# Akkermansia muciniphila Amuc_0281 (Histone family protein DNA-binding protein)

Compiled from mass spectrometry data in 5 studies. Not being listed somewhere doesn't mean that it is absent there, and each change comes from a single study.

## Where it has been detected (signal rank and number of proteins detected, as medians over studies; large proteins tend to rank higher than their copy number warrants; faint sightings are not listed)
• cultured cells	no. 80 of 710 (3 studies, 16 to 120)
• feces (Mus musculus with Bacteroides caecimuris with Akkermansia muciniphila)	no. 560 of 3900 (1 study)

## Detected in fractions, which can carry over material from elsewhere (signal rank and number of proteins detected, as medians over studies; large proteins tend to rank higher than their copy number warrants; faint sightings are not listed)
• cultured cells, EV-free supernatant	no. 32 of 1000 (1 study)
• cultured cells, extracellular vesicles	no. 260 of 1200 (1 study)

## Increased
• feces of gnotobiotic mice colonized with Bacteroides caecimuris; added Akkermansia muciniphila vs Bacteroides caecimuris alone, in control mice: quantified only in wild type, +Akkermansia (n=6)
• feces of gnotobiotic mice colonized with Bacteroides caecimuris; added Akkermansia muciniphila vs Bacteroides caecimuris alone, in Hsp60-deleted mice: quantified only in Hsp60 deletion, +Akkermansia (n=6)

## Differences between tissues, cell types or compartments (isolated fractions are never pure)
• secreted fractions of Akkermansia muciniphila culture medium; extracellular vesicles vs EV-free supernatant: 7.6x lower (n=3)